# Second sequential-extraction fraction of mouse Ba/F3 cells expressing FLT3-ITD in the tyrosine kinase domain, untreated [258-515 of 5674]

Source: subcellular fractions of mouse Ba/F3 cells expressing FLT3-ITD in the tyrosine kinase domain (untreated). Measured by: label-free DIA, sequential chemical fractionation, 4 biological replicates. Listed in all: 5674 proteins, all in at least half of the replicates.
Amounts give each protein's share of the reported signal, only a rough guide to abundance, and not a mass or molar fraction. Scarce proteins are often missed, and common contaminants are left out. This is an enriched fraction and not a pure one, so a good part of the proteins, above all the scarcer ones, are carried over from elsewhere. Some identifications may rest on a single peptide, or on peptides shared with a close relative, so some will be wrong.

Rps2 (Small ribosomal subunit protein uS5): 770 ppm; Rps5 (Small ribosomal subunit protein uS7): 770 ppm; Ddx1 (ATP-dependent RNA helicase DDX1): 760 ppm; Rpl36 (Large ribosomal subunit protein eL36): 760 ppm; Lsm3 (U6 snRNA-associated Sm-like protein LSm3): 750 ppm; Smc1a (Structural maintenance of chromosomes protein 1A): 740 ppm; Luc7l3 (Luc7-like protein 3): 740 ppm; Arpc3 (Actin-related protein 2/3 complex subunit 3): 740 ppm; Myh9 (Myosin-9): 740 ppm; Sep-01: 740 ppm; Wipf1 (WAS/WASL-interacting protein family member 1): 740 ppm; G3bp1 (Ras GTPase-activating protein-binding protein 1): 730 ppm; Gatad2a (Transcriptional repressor p66 alpha): 730 ppm; Rps4x (Small ribosomal subunit protein eS4): 730 ppm; Cpne2 (Copine-2): 720 ppm; Ruvbl2 (RuvB-like 2): 710 ppm; Gtf2i (General transcription factor II-I): 710 ppm; Brwd1 (Bromodomain and WD repeat-containing protein 1): 710 ppm, seen in 3 of 4; Dync1h1 (Cytoplasmic dynein 1 heavy chain 1): 710 ppm; Rps17 (Small ribosomal subunit protein eS17): 710 ppm; Dnajc8 (DnaJ homolog subfamily C member 8): 700 ppm; Banf1 (Barrier-to-autointegration factor): 700 ppm; Cggbp1 (CGG triplet repeat-binding protein 1): 700 ppm; Rpl23a (Large ribosomal subunit protein uL23): 700 ppm; Nsun2 (RNA cytosine C(5)-methyltransferase NSUN2): 700 ppm; Rbm14 (RNA-binding protein 14): 700 ppm; Usp39 (Ubiquitin carboxyl-terminal hydrolase 39): 700 ppm; Vars: 690 ppm; Luc7l2 (Putative RNA-binding protein Luc7-like 2): 690 ppm; Rps26 (Small ribosomal subunit protein eS26): 680 ppm.
Immt (MICOS complex subunit Mic60): 680 ppm; Yy1 (Transcriptional repressor protein YY1): 670 ppm; Dock2 (Dedicator of cytokinesis protein 2): 670 ppm; Cltc (Clathrin heavy chain 1): 670 ppm; Lcp1 (Plastin-2): 670 ppm; Padi4 (Protein-arginine deiminase type-4): 660 ppm; Msh2 (DNA mismatch repair protein Msh2): 660 ppm; Phf5a (PHD finger-like domain-containing protein 5A): 660 ppm; Mrto4 (mRNA turnover protein 4 homolog): 660 ppm; Rpl15 (Large ribosomal subunit protein eL15): 660 ppm; Rpl3 (Large ribosomal subunit protein uL3): 640 ppm; Sptbn1 (Spectrin beta chain, non-erythrocytic 1): 640 ppm; Cmas (N-acylneuraminate cytidylyltransferase): 630 ppm; Mdh2 (Malate dehydrogenase, mitochondrial): 630 ppm; Ddx6 (Probable ATP-dependent RNA helicase DDX6): 630 ppm; Capzb (F-actin-capping protein subunit beta): 630 ppm; Erh (Enhancer of rudimentary homolog): 630 ppm; Ehd4 (EH domain-containing protein 4): 620 ppm; Brd4 (Bromodomain-containing protein 4): 620 ppm; Gzmb (Granzyme B(G,H)): 620 ppm; Elavl1 (ELAV-like protein 1): 620 ppm; Vps35 (Vacuolar protein sorting-associated protein 35): 620 ppm; Rps21 (Small ribosomal subunit protein eS21): 610 ppm; Hnrnpdl (Heterogeneous nuclear ribonucleoprotein D-like): 610 ppm; Denr (Density-regulated protein): 610 ppm; Arpc2 (Actin-related protein 2/3 complex subunit 2): 610 ppm; RTRAF (RNA transcription, translation and transport factor protein): 610 ppm; Ly6e (Lymphocyte antigen 6E): 610 ppm; Kpnb1 (Importin subunit beta-1): 610 ppm; Ccar1 (Cell division cycle and apoptosis regulator protein 1): 610 ppm.
Frg1 (Protein FRG1): 600 ppm; Smu1 (WD40 repeat-containing protein SMU1): 600 ppm; Bzw2: 600 ppm; Serbp1 (SERPINE1 mRNA-binding protein 1): 600 ppm; Smarcc1 (SWI/SNF complex subunit SMARCC1): 600 ppm; Prdx5 (Peroxiredoxin-5, mitochondrial): 590 ppm; Cct2 (T-complex protein 1 subunit beta): 590 ppm; Dhx15 (ATP-dependent RNA helicase DHX15): 590 ppm; Ubap2l (Ubiquitin-associated protein 2-like): 590 ppm; Srrm1 (Serine/arginine repetitive matrix protein 1): 590 ppm; Rpl28 (Large ribosomal subunit protein eL28): 590 ppm; Nsf (Vesicle-fusing ATPase): 580 ppm; Rps10 (Small ribosomal subunit protein eS10): 580 ppm; Eftud2 (116 kDa U5 small nuclear ribonucleoprotein component): 580 ppm; Prpf8 (Pre-mRNA-processing-splicing factor 8): 580 ppm; U2surp (U2 snRNP-associated SURP motif-containing protein): 580 ppm; Rps24 (Small ribosomal subunit protein eS24): 580 ppm; Srek1 (Splicing regulatory glutamine/lysine-rich protein 1): 570 ppm; Bzw1 (eIF5-mimic protein 2): 570 ppm; Rbm17 (Splicing factor 45): 570 ppm; Slc2a3 (Solute carrier family 2, facilitated glucose transporter member 3): 570 ppm; Ppid (Peptidyl-prolyl cis-trans isomerase D): 570 ppm; Copg1 (Coatomer subunit gamma-1): 560 ppm; Smarce1 (SWI/SNF-related matrix-associated actin-dependent regulator of chromatin subfamily E member 1): 560 ppm; Eif3a (Eukaryotic translation initiation factor 3 subunit A): 560 ppm; Vps29 (Vacuolar protein sorting-associated protein 29): 560 ppm; Hk2 (Hexokinase-2): 560 ppm; Arhgef1 (Rho guanine nucleotide exchange factor 1): 550 ppm; Pdia4 (Protein disulfide-isomerase A4): 550 ppm; Gm5483: 550 ppm.
Dr1 (Protein Dr1): 550 ppm; Rpl35 (Large ribosomal subunit protein uL29): 550 ppm; Ppp1ca (Serine/threonine-protein phosphatase PP1-alpha catalytic subunit): 550 ppm; Fkbp4 (Peptidyl-prolyl cis-trans isomerase FKBP4): 550 ppm; Wbp11 (WW domain-binding protein 11): 550 ppm; Pebp1 (Phosphatidylethanolamine-binding protein 1): 550 ppm; Arpc1b (Actin-related protein 2/3 complex subunit 1B): 540 ppm; Rbm25 (RNA-binding protein 25): 540 ppm; Mrgbp (MRG/MORF4L-binding protein): 540 ppm; Snrnp200 (U5 small nuclear ribonucleoprotein 200 kDa helicase): 540 ppm; Snx3 (Sorting nexin-3): 540 ppm; Ran (GTP-binding nuclear protein Ran): 540 ppm; Tln1 (Talin-1): 530 ppm; Ctnnbl1 (Beta-catenin-like protein 1): 530 ppm; Sf3b4 (Splicing factor 3B subunit 4): 530 ppm; Srsf5 (Serine/arginine-rich splicing factor 5): 530 ppm; Cbwd1: 530 ppm; Abce1 (ATP-binding cassette sub-family E member 1): 530 ppm; Srp9 (Signal recognition particle 9 kDa protein): 530 ppm; Ranbp1 (Ran-specific GTPase-activating protein): 530 ppm; Actl6a (Actin-like protein 6A): 530 ppm; Atxn2l (Ataxin-2-like protein): 530 ppm; Prpf40a (Pre-mRNA-processing factor 40 homolog A): 530 ppm; Rbbp7 (Histone-binding protein RBBP7): 520 ppm; Fau (Ubiquitin-like FUBI-ribosomal protein eS30 fusion protein): 520 ppm; Ppp2r1a (Serine/threonine-protein phosphatase 2A 65 kDa regulatory subunit A alpha isoform): 520 ppm; Tcp1 (T-complex protein 1 subunit alpha): 520 ppm; Ptbp2 (Polypyrimidine tract-binding protein 2): 510 ppm; Eif3f (Eukaryotic translation initiation factor 3 subunit F): 510 ppm; Cct4 (T-complex protein 1 subunit delta): 510 ppm.
Smc4 (Structural maintenance of chromosomes protein 4): 510 ppm; Mapre1 (Microtubule-associated protein RP/EB family member 1): 510 ppm; Cct3 (T-complex protein 1 subunit gamma): 510 ppm; Rpl24 (Large ribosomal subunit protein eL24): 500 ppm; Ilkap (Integrin-linked kinase-associated serine/threonine phosphatase 2C): 500 ppm; Stmn1 (Stathmin): 500 ppm; Eif2a (Eukaryotic translation initiation factor 2A): 490 ppm; Acta1 (Actin, alpha skeletal muscle): 490 ppm; Sptan1 (Spectrin alpha chain, non-erythrocytic 1): 490 ppm; Wdr5 (WD repeat-containing protein 5): 490 ppm; Skp1 (S-phase kinase-associated protein 1): 490 ppm; Btf3 (Transcription factor BTF3): 490 ppm; Celf2 (CUGBP Elav-like family member 2): 490 ppm; Tkt (Transketolase): 490 ppm; Hmga1 (High mobility group protein HMG-I/HMG-Y): 480 ppm; Pin4 (Peptidyl-prolyl cis-trans isomerase NIMA-interacting 4): 480 ppm; Top1 (DNA topoisomerase 1): 480 ppm; Dynll2 (Dynein light chain 2, cytoplasmic): 480 ppm; Rangap1 (Ran GTPase-activating protein 1): 480 ppm; Sart1 (U4/U6.U5 tri-snRNP-associated protein 1): 480 ppm; Rnps1 (RNA-binding protein with serine-rich domain 1): 480 ppm; Matr3 (Matrin-3): 480 ppm; Kdm1a (Lysine-specific histone demethylase 1A): 480 ppm; Was (Actin nucleation-promoting factor WAS): 470 ppm; Srp68 (Signal recognition particle subunit SRP68): 470 ppm; Rfc2 (Replication factor C subunit 2): 470 ppm; Cct5 (T-complex protein 1 subunit epsilon): 470 ppm; Irf2bp2 (Interferon regulatory factor 2-binding protein 2): 470 ppm; Trcg1 (Taste receptor cell protein 1): 470 ppm; Wapl (Wings apart-like protein homolog): 470 ppm.
Ogt (UDP-N-acetylglucosamine--peptide N-acetylglucosaminyltransferase 110 kDa subunit): 470 ppm; Mybbp1a (Myb-binding protein 1A): 470 ppm; Dpf2 (Zinc finger protein ubi-d4): 460 ppm; Cdc5l (Cell division cycle 5-like protein): 460 ppm; Fkbp1a (Peptidyl-prolyl cis-trans isomerase FKBP1A): 460 ppm; Tial1 (Nucleolysin TIAR): 460 ppm; Arglu1 (Arginine and glutamate-rich protein 1): 450 ppm; Myl6 (Myosin light polypeptide 6): 450 ppm; Ufd1 (Ubiquitin recognition factor in ER-associated degradation protein 1): 450 ppm; Rps23 (Small ribosomal subunit protein uS12): 450 ppm; Srsf6 (Serine/arginine-rich splicing factor 6): 450 ppm; Anp32e (Acidic leucine-rich nuclear phosphoprotein 32 family member E): 450 ppm; Strap (Serine-threonine kinase receptor-associated protein): 450 ppm; Lig1 (DNA ligase 1): 450 ppm; Qki (KH domain-containing RNA-binding protein QKI): 440 ppm; Vps26a (Vacuolar protein sorting-associated protein 26A): 440 ppm; Thyn1 (Thymocyte nuclear protein 1): 440 ppm; Fubp3: 440 ppm; Flna (Filamin-A): 440 ppm; Ywhah (14-3-3 protein eta): 440 ppm; Cycs (Cytochrome c, somatic): 440 ppm; Arhgap31 (Rho GTPase-activating protein 31): 440 ppm; Rpl18a (Large ribosomal subunit protein eL20): 440 ppm; Ddx21 (Nucleolar RNA helicase 2): 440 ppm; Pdcd10 (Programmed cell death protein 10): 430 ppm; Ube2n (Ubiquitin-conjugating enzyme E2 N): 430 ppm; Nfyc (Nuclear transcription factor Y subunit gamma): 430 ppm; Nap1l1 (Nucleosome assembly protein 1-like 1): 430 ppm; Dock8 (Dedicator of cytokinesis protein 8): 430 ppm; Snrnp40 (U5 small nuclear ribonucleoprotein 40 kDa protein): 420 ppm.
Smarcb1 (SWI/SNF-related matrix-associated actin-dependent regulator of chromatin subfamily B member 1): 420 ppm; Elmo1 (Engulfment and cell motility protein 1): 420 ppm; Lsm2 (U6 snRNA-associated Sm-like protein LSm2): 420 ppm; Arhgdia (Rho GDP-dissociation inhibitor 1): 420 ppm; Caprin1 (Caprin-1): 420 ppm; Golph3l (Golgi phosphoprotein 3-like): 410 ppm; Tuba8 (Tubulin alpha-8 chain): 410 ppm; Rpl9 (Large ribosomal subunit protein uL6): 410 ppm; Rpl35a (Large ribosomal subunit protein eL33): 410 ppm; Rbm26 (RNA-binding protein 26): 410 ppm; Pds5b (Sister chromatid cohesion protein PDS5 homolog B): 410 ppm; Etf1 (Eukaryotic peptide chain release factor subunit 1): 410 ppm; Srp72: 410 ppm; Lsm4 (U6 snRNA-associated Sm-like protein LSm4): 410 ppm; Dctn2 (Dynactin subunit 2): 410 ppm; Pnkp (Bifunctional polynucleotide phosphatase/kinase): 410 ppm; Ube2l3 (Ubiquitin-conjugating enzyme E2 L3): 410 ppm; Metap2 (Methionine aminopeptidase 2): 410 ppm; Hdac1 (Histone deacetylase 1): 410 ppm; Eif3c (Eukaryotic translation initiation factor 3 subunit C): 410 ppm; Cbln4 (Cerebellin-4): 400 ppm; Eif4g1 (Eukaryotic translation initiation factor 4 gamma 1): 400 ppm; Xrn2 (5'-3' exoribonuclease 2): 400 ppm; Rnaseh2a (Ribonuclease H2 subunit A): 400 ppm; Zc3h15 (Zinc finger CCCH domain-containing protein 15): 400 ppm; Rps15 (Small ribosomal subunit protein uS19): 400 ppm; Copg2 (Coatomer subunit gamma-2): 400 ppm; Rttn (Rotatin): 400 ppm; Arhgef12 (Rho guanine nucleotide exchange factor 12): 400 ppm; Rcor1 (REST corepressor 1): 400 ppm.
Smarca4 (SWI/SNF-related matrix-associated actin-dependent regulator of chromatin subfamily A member 4): 400 ppm; Arfgap2 (ADP-ribosylation factor GTPase-activating protein 2): 400 ppm; Sumo1 (Small ubiquitin-related modifier 1): 400 ppm; Gmps (GMP synthase [glutamine-hydrolyzing]): 390 ppm; Pcnp (PEST proteolytic signal-containing nuclear protein): 390 ppm; Lsm8 (U6 snRNA-associated Sm-like protein LSm8): 390 ppm; Rfc5 (Replication factor C subunit 5): 390 ppm; Prpf38b (Pre-mRNA-splicing factor 38B): 390 ppm; Pstpip2 (Proline-serine-threonine phosphatase-interacting protein 2): 390 ppm; Gpi (Glucose-6-phosphate isomerase): 390 ppm; Nsfl1c (NSFL1 cofactor p47): 390 ppm; Rnaseh2c (Ribonuclease H2 subunit C): 390 ppm; Elf1 (ETS-related transcription factor Elf-1): 390 ppm; Ncbp1 (Nuclear cap-binding protein subunit 1): 380 ppm; Ncbp2 (Nuclear cap-binding protein subunit 2): 380 ppm; Rprd1b (Regulation of nuclear pre-mRNA domain-containing protein 1B): 380 ppm; Fam98b (Protein FAM98B): 380 ppm; Csnk2a1 (Casein kinase II subunit alpha): 380 ppm; Cstf3 (Cleavage stimulation factor subunit 3): 370 ppm; Fbl (rRNA 2'-O-methyltransferase fibrillarin): 370 ppm; Rad21 (Double-strand-break repair protein rad21 homolog): 370 ppm; Drg1 (Developmentally-regulated GTP-binding protein 1): 370 ppm; Rsu1 (Ras suppressor protein 1): 370 ppm; Poldip3 (Polymerase delta-interacting protein 3): 370 ppm; Csnk2b (Casein kinase II subunit beta): 370 ppm; Bcas2 (Pre-mRNA-splicing factor SPF27): 370 ppm; Prdx6 (Peroxiredoxin-6): 370 ppm; Edf1 (Endothelial differentiation-related factor 1): 370 ppm; Eif3g (Eukaryotic translation initiation factor 3 subunit G): 370 ppm; Kpna2 (Importin subunit alpha-1): 370 ppm.
Trmt112 (Multifunctional methyltransferase subunit TRM112-like protein): 370 ppm; Cstf1 (Cleavage stimulation factor subunit 1): 370 ppm; Raver1 (Ribonucleoprotein PTB-binding 1): 360 ppm; Ncapg: 360 ppm; Uhrf2 (E3 ubiquitin-protein ligase UHRF2): 360 ppm; Ik (Protein Red): 360 ppm; Tubb4b (Tubulin beta-4B chain): 360 ppm; Hells (Lymphocyte-specific helicase): 360 ppm; Nmt1 (Glycylpeptide N-tetradecanoyltransferase 1): 360 ppm; Hpf1 (Histone PARylation factor 1): 360 ppm; Rpl32 (Large ribosomal subunit protein eL32): 350 ppm; Grb2 (Growth factor receptor-bound protein 2): 350 ppm; Cbfb (Core-binding factor subunit beta): 350 ppm; Eif3e (Eukaryotic translation initiation factor 3 subunit E): 350 ppm; Eif5b (Eukaryotic translation initiation factor 5B): 350 ppm; Ehd1 (EH domain-containing protein 1): 350 ppm; Eif4a3 (Eukaryotic initiation factor 4A-III): 350 ppm; Sec23b (Protein transport protein Sec23B): 350 ppm.